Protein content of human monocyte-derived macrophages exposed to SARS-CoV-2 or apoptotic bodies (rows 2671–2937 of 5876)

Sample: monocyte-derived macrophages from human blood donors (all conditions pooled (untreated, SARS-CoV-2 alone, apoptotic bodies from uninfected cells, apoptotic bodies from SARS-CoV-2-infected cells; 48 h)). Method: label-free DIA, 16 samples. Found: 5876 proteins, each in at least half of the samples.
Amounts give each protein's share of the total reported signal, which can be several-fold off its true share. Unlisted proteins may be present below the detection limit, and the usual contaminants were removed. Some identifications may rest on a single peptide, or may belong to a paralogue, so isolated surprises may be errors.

ATP-binding cassette sub-family F member 2 (ABCF2): 37 ppm; Tyrosine-protein phosphatase non-receptor type 7 (PTPN7): 37 ppm; Galactosylgalactosylxylosylprotein 3-beta-glucuronosyltransferase 3 (B3GAT3): 37 ppm; COMM domain-containing protein 3 (COMMD3): 37 ppm; Protein PML (PML): 37 ppm; Pyroglutamyl-peptidase 1 (PGPEP1): 37 ppm; LEM domain-containing protein 2 (LEMD2): 37 ppm; UBX domain-containing protein 6 (UBXN6): 37 ppm; Metastasis-associated protein MTA2 (MTA2): 37 ppm; Ragulator complex protein LAMTOR2 (LAMTOR2): 37 ppm; RAF proto-oncogene serine/threonine-protein kinase (RAF1): 37 ppm; Flotillin-1 (FLOT1): 37 ppm; SHC-transforming protein 1 (SHC1): 37 ppm.
FERM domain-containing protein 8 (FRMD8): 37 ppm; Rab proteins geranylgeranyltransferase component A 1 (CHM): 37 ppm; Splicing factor 3A subunit 2 (SF3A2): 37 ppm; Phosphomevalonate kinase (PMVK): 37 ppm; Translin-associated protein X (TSNAX): 37 ppm; Signal-induced proliferation-associated protein 1 (SIPA1): 37 ppm; Rho-related GTP-binding protein RhoF (RHOF): 37 ppm; Reticulophagy regulator 1 (RETREG1): 37 ppm; Nuclear pore complex protein Nup205 (NUP205): 36 ppm; DnaJ homolog subfamily B member 12 (DNAJB12): 36 ppm; G-protein-signaling modulator 3 (GPSM3): 36 ppm; Choline/ethanolamine transporter FLVCR2 (FLVCR2): 36 ppm; NAD-dependent protein deacetylase sirtuin-2 (SIRT2): 36 ppm.
Sodium-coupled neutral amino acid transporter 7 (SLC38A7): 36 ppm; Threonine--tRNA ligase, mitochondrial (TARS2): 36 ppm; Enhancer of mRNA-decapping protein 4 (EDC4): 36 ppm; Glucose-fructose oxidoreductase domain-containing protein 1 (GFOD1): 36 ppm; Methylenetetrahydrofolate reductase (NADPH) (MTHFR): 36 ppm; Tuberin (TSC2): 36 ppm; Kelch-like protein 5 (KLHL5): 36 ppm, detected in 12 of 16; U6 snRNA-associated Sm-like protein LSm4 (LSM4): 36 ppm; Plexin-C1 (PLXNC1): 36 ppm; F-box only protein 22 (FBXO22): 36 ppm; L-2-hydroxyglutarate dehydrogenase, mitochondrial (L2HGDH): 36 ppm; Casein kinase II subunit beta (CSNK2B): 36 ppm; DnaJ homolog subfamily C member 10 (DNAJC10): 36 ppm.
cAMP-dependent protein kinase catalytic subunit PRKX (PRKX): 36 ppm; Regulator of cell cycle RGCC (RGCC): 36 ppm; Kinesin light chain 4 (KLC4): 36 ppm; LisH domain-containing protein ARMC9 (ARMC9): 36 ppm; TBC1 domain family member 5 (TBC1D5): 36 ppm; Ubiquitin-like protein 5 (UBL5): 36 ppm; Signal recognition particle 19 kDa protein (SRP19): 36 ppm; Transport and Golgi organization protein 1 homolog (MIA3): 36 ppm; 4'-phosphopantetheine phosphatase (PANK4): 36 ppm; Plexin domain-containing protein 2 (PLXDC2): 36 ppm; Translation initiation factor eIF2B subunit delta (EIF2B4): 36 ppm; Sigma non-opioid intracellular receptor 1 (SIGMAR1): 36 ppm; Phosphatidylinositol 4,5-bisphosphate 3-kinase catalytic subunit gamma isoform (PIK3CG): 36 ppm.
Acyl-coenzyme A thioesterase 11 (ACOT11): 36 ppm; Protein YIPF5 (YIPF5): 36 ppm; Cdc42-interacting protein 4 (TRIP10): 36 ppm; Cleavage and polyadenylation specificity factor subunit 7 (CPSF7): 36 ppm; UDP-galactose translocator (SLC35A2): 36 ppm; Epsin-1 (EPN1): 36 ppm; Serine protease HTRA2, mitochondrial (HTRA2): 36 ppm; Vacuolar protein sorting-associated protein 53 homolog (VPS53): 36 ppm; Vesicle transport through interaction with t-SNAREs homolog 1B (VTI1B): 36 ppm; Microtubule-associated protein 1A (MAP1A): 36 ppm; 3-mercaptopyruvate sulfurtransferase (MPST): 36 ppm; Carnitine O-acetyltransferase (CRAT): 35 ppm; Glycogen synthase kinase-3 beta (GSK3B): 35 ppm.
Mitochondrial Rho GTPase 1 (RHOT1): 35 ppm; Inhibitor of nuclear factor kappa-B kinase-interacting protein (IKBIP): 35 ppm; Translational activator of cytochrome c oxidase 1 (TACO1): 35 ppm; Protein bicaudal D homolog 2 (BICD2): 35 ppm; Leucine-rich alpha-2-glycoprotein (LRG1): 35 ppm; Septin-10 (SEPTIN10): 35 ppm; Type-1 angiotensin II receptor-associated protein (AGTRAP): 35 ppm; Nucleotide exchange factor SIL1 (SIL1): 35 ppm; TATA element modulatory factor (TMF1): 35 ppm; Dolichol-phosphate mannosyltransferase subunit 3 (DPM3): 35 ppm; NudC domain-containing protein 3 (NUDCD3): 35 ppm; Translation initiation factor eIF2B subunit epsilon (EIF2B5): 35 ppm; 5'-AMP-activated protein kinase subunit gamma-1 (PRKAG1): 35 ppm.
Ribosomal RNA small subunit methyltransferase NEP1 (EMG1): 35 ppm; Golgi SNAP receptor complex member 2 (GOSR2): 35 ppm; CD48 antigen (CD48): 35 ppm; Sorting nexin-30 (SNX30): 35 ppm; NEDD8-activating enzyme E1 regulatory subunit (NAE1): 35 ppm; Geranylgeranyl transferase type-1 subunit beta (PGGT1B): 35 ppm; Choline transporter-like protein 1 (SLC44A1): 35 ppm; C-terminal-binding protein 1 (CTBP1): 35 ppm; Medium-chain acyl-CoA ligase ACSF2, mitochondrial (ACSF2): 35 ppm; Histone-arginine methyltransferase CARM1 (CARM1): 35 ppm; E3 ubiquitin-protein ligase XIAP (XIAP): 35 ppm; Small ribosomal subunit protein mS29 (DAP3): 35 ppm; MORC family CW-type zinc finger protein 3 (MORC3): 35 ppm.
Fibronectin type-III domain-containing protein 3A (FNDC3A): 35 ppm; 5'-deoxynucleotidase HDDC2 (HDDC2): 35 ppm; Dehydrogenase/reductase SDR family member 4 (DHRS4): 35 ppm; Protein mago nashi homolog (MAGOH): 35 ppm; Nucleoporin p54 (NUP54): 35 ppm; Sodium/hydrogen exchanger 7 (SLC9A7): 35 ppm; Mitochondrial Rho GTPase 2 (RHOT2): 35 ppm; Cleavage stimulation factor subunit 2 (CSTF2): 35 ppm; Sialate O-acetylesterase (SIAE): 35 ppm; Serine/threonine-protein phosphatase 6 regulatory subunit 1 (PPP6R1): 35 ppm; Breast cancer anti-estrogen resistance protein 1 (BCAR1): 35 ppm; E3 ubiquitin-protein ligase TRIM65 (TRIM65): 35 ppm; Ras GTPase-activating protein 1 (RASA1): 35 ppm.
EARP and GARP complex-interacting protein 1 (EIPR1): 35 ppm; Myeloid differentiation primary response protein MyD88 (MYD88): 35 ppm; Cerebral cavernous malformations 2 protein (CCM2): 35 ppm; Histone-lysine N-methyltransferase SMYD3 (SMYD3): 35 ppm, detected in 13 of 16; Exocyst complex component 7 (EXOC7): 35 ppm; ARF GTPase-activating protein GIT2 (GIT2): 35 ppm; Synaptosomal-associated protein 29 (SNAP29): 35 ppm; Multivesicular body subunit 12A (MVB12A): 35 ppm; Spastin (SPAST): 35 ppm; Acetyl-CoA carboxylase 1 (ACACA): 34 ppm; TNF receptor-associated factor 6 (TRAF6): 34 ppm; E3 ubiquitin-protein ligase ARIH1 (ARIH1): 34 ppm; Gigaxonin (GAN): 34 ppm.
Adhesion G protein-coupled receptor E2 (ADGRE2): 34 ppm; Isoamyl acetate-hydrolyzing esterase 1 homolog (IAH1): 34 ppm; Activating signal cointegrator 1 complex subunit 2 (ASCC2): 34 ppm; COMM domain-containing protein 10 (COMMD10): 34 ppm; Thioredoxin reductase 2, mitochondrial (TXNRD2): 34 ppm; Dynein light chain Tctex-type 1 (DYNLT1): 34 ppm; Leucine-rich repeat-containing protein 40 (LRRC40): 34 ppm; ATP-binding cassette sub-family C member 3 (ABCC3): 34 ppm; Ribosome quality control complex subunit NEMF (NEMF): 34 ppm; Choline/ethanolamine kinase (CHKB): 34 ppm; Neurabin-2 (PPP1R9B): 34 ppm; Cysteine desulfurase (NFS1): 34 ppm; TraB domain-containing protein (TRABD): 34 ppm.
Receptor-type tyrosine-protein phosphatase O (PTPRO): 34 ppm; Syntaxin-10 (STX10): 34 ppm; Regulator of microtubule dynamics protein 1 (RMDN1): 34 ppm; Allograft inflammatory factor 1 (AIF1): 34 ppm; GH3 domain-containing protein (GHDC): 34 ppm; Enoyl-[acyl-carrier-protein] reductase, mitochondrial (MECR): 34 ppm; Hydroxysteroid dehydrogenase-like protein 2 (HSDL2): 34 ppm; Tax1-binding protein 3 (TAX1BP3): 34 ppm; Heterogeneous nuclear ribonucleoprotein U-like protein 1 (HNRNPUL1): 34 ppm; Selenide, water dikinase 1 (SEPHS1): 34 ppm; Phosphoinositide 3-kinase regulatory subunit 4 (PIK3R4): 34 ppm; D-aminoacyl-tRNA deacylase 1 (DTD1): 34 ppm; Cold-inducible RNA-binding protein (CIRBP): 34 ppm.
Ras and Rab interactor 3 (RIN3): 34 ppm; Rab5 GDP/GTP exchange factor (RABGEF1): 34 ppm; NLR family member X1 (NLRX1): 34 ppm; Ubiquitin-conjugating enzyme E2 G2 (UBE2G2): 34 ppm; Carbonyl reductase [NADPH] 3 (CBR3): 34 ppm; sn-1-specific diacylglycerol lipase ABHD11 (ABHD11): 34 ppm; Transmembrane protein 160 (TMEM160): 34 ppm; Ataxin-10 (ATXN10): 34 ppm; Golgi pH regulator A (GPR89A): 34 ppm; Mitochondrial import receptor subunit TOM34 (TOMM34): 34 ppm; Phosphatidylinositol 3-kinase regulatory subunit alpha (PIK3R1): 34 ppm; Ankyrin repeat domain-containing protein SOWAHC (SOWAHC): 34 ppm; Epidermal growth factor receptor (EGFR): 34 ppm.
Transcription elongation factor SPT5 (SUPT5H): 34 ppm; 15-hydroxyprostaglandin dehydrogenase [NAD(+)] (HPGD): 34 ppm; RNA-binding motif, single-stranded-interacting protein 1 (RBMS1): 34 ppm; Sodium/calcium exchanger 1 (SLC8A1): 34 ppm; Acetyl-coenzyme A synthetase, cytoplasmic (ACSS2): 34 ppm; Protein THEM6 (THEM6): 34 ppm; Tumor necrosis factor alpha-induced protein 8-like protein 2 (TNFAIP8L2): 34 ppm; Programmed cell death protein 4 (PDCD4): 34 ppm; Reticulocalbin-2 (RCN2): 34 ppm; Dedicator of cytokinesis protein 11 (DOCK11): 34 ppm; Equilibrative nucleobase transporter 1 (SLC43A3): 34 ppm; Interferon-induced, double-stranded RNA-activated protein kinase (EIF2AK2): 34 ppm; Transmembrane protein 179B (TMEM179B): 34 ppm.
Kelch repeat and BTB domain-containing protein 8 (KBTBD8): 34 ppm; Mortality factor 4-like protein 1 (MORF4L1): 34 ppm; Rho GTPase-activating protein 30 (ARHGAP30): 33 ppm; DNA replication licensing factor MCM5 (MCM5): 33 ppm; Regulator of MON1-CCZ1 complex (RMC1): 33 ppm; HEAT repeat-containing protein 3 (HEATR3): 33 ppm; Multiple inositol polyphosphate phosphatase 1 (MINPP1): 33 ppm; Vitamin K epoxide reductase complex subunit 1-like protein 1 (VKORC1L1): 33 ppm; 2-iminobutanoate/2-iminopropanoate deaminase (RIDA): 33 ppm, detected in 12 of 16; Transcription elongation regulator 1 (TCERG1): 33 ppm; ADP-ribosylation factor-binding protein GGA2 (GGA2): 33 ppm; Mitochondrial import inner membrane translocase subunit Tim13 (TIMM13): 33 ppm; TBC1 domain family member 17 (TBC1D17): 33 ppm.
Uncharacterized protein CXorf38 (CXorf38): 33 ppm; Ubiquitin-protein ligase E3C (UBE3C): 33 ppm; High mobility group protein B2 (HMGB2): 33 ppm; Transmembrane protein 230 (TMEM230): 33 ppm; 3 beta-hydroxysteroid dehydrogenase type 7 (HSD3B7): 33 ppm; 40-kDa huntingtin-associated protein (F8A1): 33 ppm; Conserved oligomeric Golgi complex subunit 4 (COG4): 33 ppm; Striatin-interacting protein 1 (STRIP1): 33 ppm; Cytochrome b-245 chaperone 1 (CYBC1): 33 ppm; Nurim (NRM): 33 ppm, detected in 15 of 16; BRISC and BRCA1-A complex member 2 (BABAM2): 33 ppm; WASH complex subunit 2C (WASHC2C): 33 ppm; Matrin-3 (MATR3): 33 ppm.
N-acetylgalactosamine kinase (GALK2): 33 ppm; GPI-anchor transamidase component PIGU (PIGU): 33 ppm; Pre-mRNA-processing factor 40 homolog A (PRPF40A): 33 ppm; Ragulator complex protein LAMTOR5 (LAMTOR5): 33 ppm; Selenide, water dikinase 2 (SEPHS2): 33 ppm; Complex III assembly factor LYRM7 (LYRM7): 33 ppm; Heat shock 70 kDa protein 14 (HSPA14): 33 ppm; Mitochondrial potassium channel ATP-binding subunit (ABCB8): 33 ppm; ELKS/Rab6-interacting/CAST family member 1 (ERC1): 33 ppm; Protein LSM12 (LSM12): 33 ppm; Methionine aminopeptidase 1 (METAP1): 33 ppm; tRNA methyltransferase 10 homolog C (TRMT10C): 33 ppm; Angio-associated migratory cell protein (AAMP): 33 ppm.
Transmembrane protein 115 (TMEM115): 33 ppm; DnaJ homolog subfamily C member 7 (DNAJC7): 33 ppm; Growth arrest-specific protein 7 (GAS7): 33 ppm; HLA class I histocompatibility antigen, alpha chain E (HLA-E): 33 ppm; Leucine-rich repeat-containing protein 25 (LRRC25): 33 ppm; Ethanolamine-phosphate cytidylyltransferase (PCYT2): 33 ppm; Nuclear cap-binding protein subunit 1 (NCBP1): 33 ppm; Nuclear mitotic apparatus protein 1 (NUMA1): 32 ppm; Mitochondrial intermediate peptidase (MIPEP): 32 ppm; Monoacylglycerol lipase ABHD2 (ABHD2): 32 ppm; Four and a half LIM domains protein 1 (FHL1): 32 ppm; ADP-ribosylation factor-like protein 2 (ARL2): 32 ppm; Deoxycytidylate deaminase (DCTD): 32 ppm.
Gem-associated protein 4 (GEMIN4): 32 ppm; Adenylate kinase isoenzyme 1 (AK1): 32 ppm; Protein AHNAK2 (AHNAK2): 32 ppm; Calmodulin-regulated spectrin-associated protein 1 (CAMSAP1): 32 ppm; E3 SUMO-protein ligase RanBP2 (RANBP2): 32 ppm; Cullin-1 (CUL1): 32 ppm; Thyroid hormone receptor-associated protein 3 (THRAP3): 32 ppm; Tumor necrosis factor receptor superfamily member 10A (TNFRSF10A): 32 ppm; Trafficking protein particle complex subunit 8 (TRAPPC8): 32 ppm; Glutaryl-CoA dehydrogenase, mitochondrial (GCDH): 32 ppm; Leucyl-cystinyl aminopeptidase (LNPEP): 32 ppm; Isocitrate dehydrogenase [NAD] subunit gamma, mitochondrial (IDH3G): 32 ppm; Heterogeneous nuclear ribonucleoprotein A0 (HNRNPA0): 32 ppm.
Glutamate--cysteine ligase regulatory subunit (GCLM): 32 ppm; Carabin (TBC1D10C): 32 ppm; E3 ubiquitin-protein ligase TRIM33 (TRIM33): 32 ppm; Trafficking protein particle complex subunit 2-like protein (TRAPPC2L): 32 ppm; High mobility group protein B3 (HMGB3): 32 ppm; Mitotic-spindle organizing protein 2B (MZT2B): 32 ppm; E3 ubiquitin-protein ligase BRE1A (RNF20): 32 ppm; Glutathione S-transferase LANCL1 (LANCL1): 32 ppm; ELAV-like protein 1 (ELAVL1): 32 ppm; Peptidyl-prolyl cis-trans isomerase E (PPIE): 32 ppm, detected in 14 of 16; Cyclin-dependent kinase 18 (CDK18): 32 ppm; Isochorismatase domain-containing protein 2 (ISOC2): 32 ppm; Low density lipoprotein receptor adapter protein 1 (LDLRAP1): 32 ppm.
Plastin-1 (PLS1): 32 ppm; Cytochrome b (MT-CYB): 32 ppm; Anoctamin-6 (ANO6): 32 ppm; TBC1 domain family member 2B (TBC1D2B): 32 ppm; FAST kinase domain-containing protein 4 (TBRG4): 32 ppm; Aldo-keto reductase family 1 member C3 (AKR1C3): 32 ppm; Nuclear pore complex protein Nup88 (NUP88): 32 ppm; Aminoacylase-1 (ACY1): 32 ppm; Endophilin-B2 (SH3GLB2): 32 ppm; Dual E2 ubiquitin-conjugating enzyme/E3 ubiquitin-protein ligase BIRC6 (BIRC6): 32 ppm; Mitochondrial glutathione transporter SLC25A40 (SLC25A40): 32 ppm; FYN-binding protein 1 (FYB1): 32 ppm; Inositol polyphosphate-4-phosphatase type I A (INPP4A): 32 ppm.
Formin-binding protein 1 (FNBP1): 32 ppm; Transmembrane protein C16orf54 (C16orf54): 32 ppm; Tubulin-specific chaperone E (TBCE): 32 ppm; Dolichyl pyrophosphate Glc1Man9GlcNAc2 alpha-1,3-glucosyltransferase (ALG8): 32 ppm; Serine/threonine-protein kinase TBK1 (TBK1): 32 ppm; Dynein axonemal assembly factor 10 (DNAAF10): 32 ppm; Mast cell-expressed membrane protein 1 (MCEMP1): 32 ppm.